## PS 20:0_22:6

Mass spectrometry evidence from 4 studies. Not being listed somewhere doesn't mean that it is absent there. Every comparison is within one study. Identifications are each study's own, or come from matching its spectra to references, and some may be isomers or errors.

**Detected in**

liver (Mus musculus)	3 studies
liver tumor (Mus musculus)	1 study

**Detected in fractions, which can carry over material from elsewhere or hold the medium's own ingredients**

heart, mitochondria (Mus musculus)	1 study